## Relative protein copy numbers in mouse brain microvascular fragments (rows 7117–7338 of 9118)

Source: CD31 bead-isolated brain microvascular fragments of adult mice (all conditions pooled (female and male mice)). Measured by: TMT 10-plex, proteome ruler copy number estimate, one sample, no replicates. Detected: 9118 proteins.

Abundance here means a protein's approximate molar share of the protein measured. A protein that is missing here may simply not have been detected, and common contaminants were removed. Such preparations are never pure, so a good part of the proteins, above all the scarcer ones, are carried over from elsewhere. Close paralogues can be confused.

Symbol	Protein id	Name	Amount (ppm)	Usual location
Spice1	Q8C804	Spindle and centriole-associated protein 1	2.3	cytoplasm and cytoskeleton
Slc38a7	ENSMUSP00000148545.2	solute carrier family 38, member 7	2.3	
Trpm7	ENSMUSP00000028843.6	transient receptor potential cation channel, subfamily M, member 7	2.3	
Nat14	ENSMUSP00000146765.2	N-acetyltransferase 14	2.3	
Gramd3	ENSMUSP00000068453.6	GRAM domain containing 3	2.3	
Fam8a1	ENSMUSP00000097144.4	family with sequence similarity 8, member A1	2.3	
Zrsr2	ENSMUSP00000122747.2	zinc finger (CCCH type), RNA binding motif and serine/arginine rich 2	2.3	
Syt5	Q9R0N5	Synaptotagmin-5	2.3	cytoplasmic vesicle and secretory vesicle
Pbx3	O35317	Pre-B-cell leukemia transcription factor 3	2.3	nucleus
Snrnp48	ENSMUSP00000136202.2	small nuclear ribonucleoprotein 48 (U11/U12)	2.3	
Smox	Q99K82	Spermine oxidase	2.3	cytoplasm and nucleus
Mrpl50	Q8VDT9	Large ribosomal subunit protein mL50	2.3	mitochondrion
Tox4	Q8BU11	TOX high mobility group box family member 4	2.3	nucleus and chromosome
Slc6a13	P31649	Sodium- and chloride-dependent GABA transporter 2	2.2	cell membrane and basolateral cell membrane
Vps54	Q5SPW0	Vacuolar protein sorting-associated protein 54	2.2	Golgi and membrane
Kdm5b	Q80Y84	Lysine-specific demethylase 5B	2.2	nucleus
Znf260	Q62513	Zinc finger protein 260	2.2	nucleus
Bltp3b	A2RSJ4	Bridge-like lipid transfer protein family member 3B	2.2	cytoplasm and cytosol
Ints12	Q9D168	Integrator complex subunit 12	2.2	nucleus
Ttc8	Q8VD72	Tetratricopeptide repeat protein 8	2.2	cytoplasm and cytoskeleton
Tsen15	ENSMUSP00000015124.9	tRNA splicing endonuclease subunit 15	2.2	
Il34	Q8R1R4	Interleukin-34	2.2	secreted
Nbeal2	Q6ZQA0	Neurobeachin-like protein 2	2.2	endoplasmic reticulum
Gprc5a	ENSMUSP00000061062.8	G protein-coupled receptor, family C, group 5, member A	2.2	
Znf319	Q9ERR8	Zinc finger protein 319	2.2	nucleus
Nr2f6	P43136	Nuclear receptor subfamily 2 group F member 6	2.2	nucleus
Tada3	Q8R0L9	Transcriptional adapter 3	2.2	nucleus
Atad2b	ENSMUSP00000047445.6	ATPase family, AAA domain containing 2B	2.2	
Sspn	ENSMUSP00000032383.8	sarcospan	2.2	
Trio	Q0KL02	Triple functional domain protein	2.2	cytoplasm and cell projection
Cd93	O89103	Complement component C1q receptor	2.2	cell membrane
Neu4	Q8BZL1	Sialidase-4	2.2	cell membrane and endoplasmic reticulum
Atf7ip	Q7TT18	Activating transcription factor 7-interacting protein 1	2.2	nucleus
Abhd5	Q9DBL9	1-acylglycerol-3-phosphate O-acyltransferase ABHD5	2.2	cytoplasm and lipid droplet
Telo2	Q9DC40	Telomere length regulation protein TEL2 homolog	2.2	cytoplasm and membrane
Ggcx	Q9QYC7	Vitamin K-dependent gamma-carboxylase	2.2	endoplasmic reticulum
Dnah14	ENSMUSP00000146843.2	dynein, axonemal, heavy chain 14	2.2	
Tmem41b	Q8K1A5	Transmembrane protein 41B	2.2	endoplasmic reticulum and endomembrane system
Plec	ENSMUSP00000156565.2	plectin	2.2	
Gnptg	ENSMUSP00000042073.7	N-acetylglucosamine-1-phosphotransferase, gamma subunit	2.2	
Csf1	P07141	Macrophage colony-stimulating factor 1	2.2	cell membrane and secreted
Patl1	Q3TC46	Protein PAT1 homolog 1	2.2	cytoplasm and p-body
Mfsd5	Q921Y4	Molybdate-anion transporter	2.2	cell membrane
Atraid	ENSMUSP00000144256.2	all-trans retinoic acid induced differentiation factor	2.2	
Dop1b	Q3UHQ6	Protein DOP1B	2.2	early endosome membrane and Golgi
Extl2	ENSMUSP00000102110.2	exostosin-like glycosyltransferase 2	2.2	
C2cd5	ENSMUSP00000127834.2	C2 calcium-dependent domain containing 5	2.2	
Nol11	Q8BJW5	Nucleolar protein 11	2.2	nucleus and nucleolus
Maged1	Q9QYH6	Melanoma-associated antigen D1	2.2	nucleus and cytoplasm
Rbm26	ENSMUSP00000128197.2	RNA binding motif protein 26	2.2	
Prelid3b	ENSMUSP00000112686.2	PRELI domain containing 3B	2.2	
Clcn6	O35454	H(+)/Cl(-) exchange transporter 6	2.2	late endosome membrane
Gtpbp3	Q923K4	5-taurinomethyluridine-[tRNA] synthase subunit GTPB3, mitochondrial	2.2	mitochondrion
Degs2	Q8R2F2	Sphingolipid delta(4)-desaturase/C4-monooxygenase DES2	2.2	endoplasmic reticulum
2310022A10Rik	ENSMUSP00000066803.8	RIKEN cDNA 2310022A10 gene	2.2	
Fastkd5	Q7TMV3	FAST kinase domain-containing protein 5, mitochondrial	2.2	mitochondrion
Chst11	Q9JME2	Carbohydrate sulfotransferase 11	2.2	Golgi
Egflam	Q4VBE4	Pikachurin	2.2	secreted and extracellular space
Mcm5	P49718	DNA replication licensing factor MCM5	2.2	nucleus and chromosome
Erich1	ENSMUSP00000106436.4	glutamate rich 1	2.2	
Rsph9	Q9D9V4	Radial spoke head protein 9 homolog	2.2	cytoplasm and cytoskeleton
Prune2	Q52KR3	Protein prune homolog 2	2.2	cytoplasm
Zdhhc5	Q8VDZ4	Palmitoyltransferase ZDHHC5	2.2	cell membrane
Supt20	ENSMUSP00000142948.2	SPT20 SAGA complex component	2.2	
Nrp2	O35375	Neuropilin-2	2.2	membrane
Nckipsd	Q9ESJ4	NCK-interacting protein with SH3 domain	2.2	nucleus
Siglec1	ENSMUSP00000028794.4	sialic acid binding Ig-like lectin 1, sialoadhesin	2.2	
Gm49361	ENSMUSP00000133680.2	predicted gene, 49361	2.2	
Ndufaf5	A2APY7	Arginine-hydroxylase NDUFAF5, mitochondrial	2.2	mitochondrion
Fap	P97321	Prolyl endopeptidase FAP	2.2	cell surface and cell membrane
Nat8l	ENSMUSP00000059313.9	N-acetyltransferase 8-like	2.2	
D2hgdh	Q8CIM3	D-2-hydroxyglutarate dehydrogenase, mitochondrial	2.2	mitochondrion
Abhd17c	Q8VCV1	Alpha/beta hydrolase domain-containing protein 17C	2.2	recycling endosome membrane and cell projection
Arl4a	P61213	ADP-ribosylation factor-like protein 4A	2.2	cell membrane and cytoplasm
Mcm3	P25206	DNA replication licensing factor MCM3	2.2	nucleus and chromosome
Phka2	ENSMUSP00000107999.3	phosphorylase kinase alpha 2	2.2	
Dgka	O88673	Diacylglycerol kinase alpha	2.2	cytoplasm and cytosol
Haus5	Q9D786	HAUS augmin-like complex subunit 5	2.2	cytoplasm and cytoskeleton
Ctc1	Q5SUQ9	CST complex subunit CTC1	2.2	nucleus and chromosome
Marcksl1	P28667	MARCKS-related protein	2.2	cytoplasm and cytoskeleton
Trrap	ENSMUSP00000148419.2	transformation/transcription domain-associated protein	2.2	
Haus7	Q8BKT8	HAUS augmin-like complex subunit 7	2.2	cytoplasm and cytoskeleton
Sh3rf1	ENSMUSP00000034060.6	SH3 domain containing ring finger 1	2.2	
Ttc27	Q8CD92	Tetratricopeptide repeat protein 27	2.2	
Ltv1	Q6NSQ7	Protein LTV1 homolog	2.1	
Cracdl	ENSMUSP00000123803.2	capping protein inhibiting regulator of actin like	2.1	
B3galnt1	Q920V1	UDP-GalNAc:beta-1,3-N-acetylgalactosaminyltransferase 1	2.1	Golgi
Khdc4	Q3TCX3	KH homology domain-containing protein 4	2.1	nucleus and cytoplasm
Rab19	P35294	Ras-related protein Rab-19	2.1	cell membrane
Dicer1	ENSMUSP00000043676.8	dicer 1, ribonuclease type III	2.1	
Depdc5	ENSMUSP00000085207.5	DEP domain containing 5	2.1	
Hmox1	P14901	Heme oxygenase 1	2.1	endoplasmic reticulum
Kri1	ENSMUSP00000139184.2	KRI1 homolog	2.1	
Tamalin	Q9JJA9	General receptor for phosphoinositides 1-associated scaffold protein	2.1	cytoplasm and perinuclear region
Ndst1	Q3UHN9	Bifunctional heparan sulfate N-deacetylase/N-sulfotransferase 1	2.1	Golgi
Psen2	ENSMUSP00000106733.2	presenilin 2	2.1	
Taf5l	Q91WQ5	TAF5-like RNA polymerase II p300/CBP-associated factor-associated factor 65 kDa subunit 5L	2.1	nucleus
Rap1gap2	Q5SVL6	Rap1 GTPase-activating protein 2	2.1	cytoplasm
Rgs17	ENSMUSP00000019909.7	regulator of G-protein signaling 17	2.1	
Med22	Q62276	Mediator of RNA polymerase II transcription subunit 22	2.1	nucleus
Mdc1	ENSMUSP00000080949.7	mediator of DNA damage checkpoint 1	2.1	
Nol3	Q9D1X0	Nucleolar protein 3	2.1	cytoplasm and mitochondrion
Supt3	ENSMUSP00000050783.8	SPT3, SAGA and STAGA complex component	2.1	
Hrg	ENSMUSP00000023590.9	histidine-rich glycoprotein	2.1	
Phf20l1	ENSMUSP00000155465.2	PHD finger protein 20-like 1	2.1	
Nepro	Q8R2U2	Nucleolus and neural progenitor protein	2.1	nucleus and nucleolus
Spty2d1	Q68FG3	Protein SPT2 homolog	2.1	nucleus and nucleolus
Fkbpl	O35450	FK506-binding protein-like	2.1	
Dusp6	Q9DBB1	Dual specificity protein phosphatase 6	2.1	cytoplasm
Faah	O08914	Fatty-acid amide hydrolase 1	2.1	endoplasmic reticulum and Golgi
Oxr1	ENSMUSP00000130456.2	oxidation resistance 1	2.1	
Faim2	Q8K097	Protein lifeguard 2	2.1	cell membrane and membrane raft
Zbed5	ENSMUSP00000044533.8	zinc finger BED-type containing 5	2.1	
Jag1	Q9QXX0	Protein jagged-1	2.1	membrane and cell membrane
Spryd3	ENSMUSP00000121493.2	SPRY domain containing 3	2.1	
Unc13d	B2RUP2	Protein unc-13 homolog D	2.1	cytoplasm and membrane
Tnc	Q80YX1	Tenascin	2.1	secreted and extracellular space
Clec2l	P0C7M9	C-type lectin domain family 2 member L	2.1	membrane
Micall1	Q8BGT6	MICAL-like protein 1	2.1	recycling endosome membrane and late endosome membrane
Scaf8	Q6DID3	SR-related and CTD-associated factor 8	2.1	nucleus
Tcf25	ENSMUSP00000148454.2	transcription factor 25 (basic helix-loop-helix)	2.1	
Lysmd3	Q99LE3	LysM and putative peptidoglycan-binding domain-containing protein 3	2.1	cell membrane and Golgi
Prmt9	ENSMUSP00000050181.9	protein arginine methyltransferase 9	2.1	
Man2a2	Q8BRK9	Alpha-mannosidase 2x	2.1	Golgi
Nfat5	ENSMUSP00000122871.2	nuclear factor of activated T cells 5	2.1	
Pole4	Q9CQ36	DNA polymerase epsilon subunit 4	2.1	nucleus
Slc38a9	Q8BGD6	Neutral amino acid transporter 9	2.1	lysosome and late endosome membrane
Tsr1	Q5SWD9	Pre-rRNA-processing protein TSR1 homolog	2.1	nucleus and nucleolus
Cdh3	P10287	Cadherin-3	2.1	cell membrane
Mon1a	ENSMUSP00000035202.3	MON1 homolog A, secretory traffciking associated	2.1	
Psd3	ENSMUSP00000148401.2	pleckstrin and Sec7 domain containing 3	2.1	
Clcn2	ENSMUSP00000155857.2	chloride channel, voltage-sensitive 2	2.1	
Map3k2	ENSMUSP00000094326.4	mitogen-activated protein kinase kinase kinase 2	2.1	
Rfc1	ENSMUSP00000134444.5	replication factor C (activator 1) 1	2.1	
Hdac8	Q8VH37	Histone deacetylase 8	2.1	nucleus and chromosome
Gfm2	ENSMUSP00000125088.2	G elongation factor, mitochondrial 2	2.1	
Wac	ENSMUSP00000128321.2	WW domain containing adaptor with coiled-coil	2.1	
Gtpbp6	ENSMUSP00000076458.8	GTP binding protein 6 (putative)	2.1	
Zdhhc14	Q8BQQ1	Palmitoyltransferase ZDHHC14	2.1	endoplasmic reticulum and Golgi
Rsad2	Q8CBB9	S-adenosylmethionine-dependent nucleotide dehydratase RSAD2	2.1	endoplasmic reticulum and Golgi
Slc36a1	Q8K4D3	Proton-coupled amino acid transporter 1	2.1	cell membrane and apical cell membrane
Pwp2	Q8BU03	Periodic tryptophan protein 2 homolog	2.1	nucleus and nucleolus
Med6	ENSMUSP00000002756.8	mediator complex subunit 6	2.1	
Rsrp1	Q3UC65	Arginine/serine-rich protein 1	2.1	nucleus
Cdh6	P97326	Cadherin-6	2.1	cell membrane
Adam23	Q9R1V7	Disintegrin and metalloproteinase domain-containing protein 23	2	cell membrane and secreted
Pex13	Q9D0K1	Peroxisomal membrane protein PEX13	2	peroxisome
Edem2	Q8BJT9	ER degradation-enhancing alpha-mannosidase-like protein 2	2	endoplasmic reticulum
Slc43a3	A2AVZ9	Equilibrative nucleobase transporter 1	2	basolateral cell membrane
Fads3	Q9JJE7	Fatty acid desaturase 3	2	endoplasmic reticulum
Zfp334	ENSMUSP00000099373.4	zinc finger protein 334	2	
Prpf40b	ENSMUSP00000122649.2	pre-mRNA processing factor 40B	2	
B3GNT2	Q9Z222	N-acetyllactosaminide beta-1,3-N-acetylglucosaminyltransferase 2	2	Golgi
Tnfaip8l2	Q9D8Y7	Tumor necrosis factor alpha-induced protein 8-like protein 2	2	cytoplasm and nucleus
Arhgef25	ENSMUSP00000152503.2	Rho guanine nucleotide exchange factor (GEF) 25	2	
Dpep1	P31428	Dipeptidase 1	2	apical cell membrane and cell projection
Rab40c	ENSMUSP00000127868.2	Rab40C, member RAS oncogene family	2	
Orc4	O88708	Origin recognition complex subunit 4	2	nucleus
Birc2	Q62210	Baculoviral IAP repeat-containing protein 2	2	cytoplasm and nucleus
Cep131	ENSMUSP00000101834.2	centrosomal protein 131	2	
Malt1	Q2TBA3	Mucosa-associated lymphoid tissue lymphoma translocation protein 1 homolog	2	cytoplasm and perinuclear region
Nupl2	ENSMUSP00000062766.7	nucleoporin like 2	2	
Hdac5	ENSMUSP00000102768.2	histone deacetylase 5	2	
Dclk2	ENSMUSP00000141567.2	doublecortin-like kinase 2	2	
Dph6	Q9CQ28	Diphthine--ammonia ligase	2	
Arel1	Q8CHG5	Apoptosis-resistant E3 ubiquitin protein ligase 1	2	
Poc1a	Q8JZX3	POC1 centriolar protein homolog A	2	cytoplasm and cytoskeleton
Ppan	Q91YU8	Suppressor of SWI4 1 homolog	2	nucleus and nucleolus
Rasa2	P58069	Ras GTPase-activating protein 2	2	cell membrane
Pnpla7	A2AJ88	Patatin-like phospholipase domain-containing protein 7	2	endoplasmic reticulum and lipid droplet
Etnppl	ENSMUSP00000129120.2	ethanolamine phosphate phospholyase	2	
Ttpal	Q9D3D0	Alpha-tocopherol transfer protein-like	2	
Chsy1	Q6ZQ11	Chondroitin sulfate synthase 1	2	Golgi and secreted
Ift172	Q6VH22	Intraflagellar transport protein 172 homolog	2	cell projection and cilium
Mpg	Q04841	DNA-3-methyladenine glycosylase	2	cytoplasm and mitochondrion
Kctd3	Q8BFX3	BTB/POZ domain-containing protein KCTD3	2	cell membrane
Mtfr1	Q99MB2	Mitochondrial fission regulator 1	2	mitochondrion
Helz2	E9QAM5	3'-5' exoribonuclease HELZ2	2	cytoplasm
Itprip	Q3TNL8	Inositol 1,4,5-trisphosphate receptor-interacting protein	2	cell membrane and nucleus
Mib2	Q8R516	E3 ubiquitin-protein ligase MIB2	2	cytoplasm and endosome
Ubash3b	Q8BGG7	Ubiquitin-associated and SH3 domain-containing protein B	2	cytoplasm and nucleus
Junb	P09450	Transcription factor JunB	2	nucleus
Nkrf	ENSMUSP00000159216.2	NF-kappaB repressing factor	2	
Tlk1	Q8C0V0	Serine/threonine-protein kinase tousled-like 1	2	nucleus
Cdr2l	A2A6T1	Cerebellar degeneration-related protein 2-like	2	
Pbld1	Q9DCG6	Phenazine biosynthesis-like domain-containing protein 1	2	
Polr3d	Q91WD1	DNA-directed RNA polymerase III subunit RPC4	2	nucleus
Rcor3	ENSMUSP00000141637.2	REST corepressor 3	2	
Dusp16	ENSMUSP00000098419.4	dual specificity phosphatase 16	2	
Ddr2	Q62371	Discoidin domain-containing receptor 2	2	cell membrane
Gabrb2	P63137	Gamma-aminobutyric acid receptor subunit beta-2	2	postsynaptic cell membrane and cell membrane
Ccdc85c	E9Q6B2	Coiled-coil domain-containing protein 85C	2	cell junction and tight junction
Pipox	Q9D826	Peroxisomal sarcosine oxidase	2	peroxisome
Eftud2	ENSMUSP00000021306.8	elongation factor Tu GTP binding domain containing 2	2	
Grm2	ENSMUSP00000144631.2	glutamate receptor, metabotropic 2	2	
Tmem175	Q9CXY1	Endosomal/lysosomal proton channel TMEM175	2	endosome membrane and lysosome
Dennd4a	ENSMUSP00000037915.6	DENN domain containing 4A	2	
Fam207a	ENSMUSP00000151768.2	family with sequence similarity 207, member A	2	
Ints5	Q8CHT3	Integrator complex subunit 5	2	nucleus and cytoplasm
Evi5	ENSMUSP00000108261.2	ecotropic viral integration site 5	2	
Kcnab1	P63143	Voltage-gated potassium channel subunit beta-1	2	cytoplasm and membrane
Cdk16	Q04735	Cyclin-dependent kinase 16	2	cytoplasm and cytoplasmic vesicle
Zfp346	ENSMUSP00000125389.2	zinc finger protein 346	2	
Ppp1r3g	Q9CW07	Protein phosphatase 1 regulatory subunit 3G	2	
Setd2	E9Q5F9	Histone-lysine N-methyltransferase SETD2	1.9	nucleus and chromosome
Mcm4	P49717	DNA replication licensing factor MCM4	1.9	nucleus and chromosome
Plekhg3	Q4VAC9	Pleckstrin homology domain-containing family G member 3	1.9	cytoplasm and cytoskeleton
Pus7l	Q8CE46	Pseudouridylate synthase PUS7L	1.9	
Pomt2	Q8BGQ4	Protein O-mannosyl-transferase 2	1.9	endoplasmic reticulum
Dusp11	Q6NXK5	RNA/RNP complex-1-interacting phosphatase	1.9	nucleus
Setdb1	ENSMUSP00000102789.4	SET domain, bifurcated 1	1.9	
Srl	Q7TQ48	Sarcalumenin	1.9	sarcoplasmic reticulum lumen and sarcoplasmic reticulum membrane
Bod1l	E9Q6J5	Biorientation of chromosomes in cell division protein 1-like 1	1.9	chromosome
Cand2	Q6ZQ73	Cullin-associated NEDD8-dissociated protein 2	1.9	nucleus
Pja2	Q80U04	E3 ubiquitin-protein ligase Praja-2	1.9	cytoplasm and cell membrane
Idua	ENSMUSP00000113190.2	iduronidase, alpha-L	1.9	
Gpatch8	A2A6A1	G patch domain-containing protein 8	1.9	
Urb1	ENSMUSP00000114717.2	URB1 ribosome biogenesis 1 homolog (S. cerevisiae)	1.9	
Ncor1	ENSMUSP00000098628.4	nuclear receptor co-repressor 1	1.9	
Rbm33	ENSMUSP00000110534.2	RNA binding motif protein 33	1.9	
Tmem131	O70472	Transmembrane protein 131	1.9	membrane
Itpripl1	A2ASA8	Inositol 1,4,5-trisphosphate receptor-interacting protein-like 1	1.9	cell membrane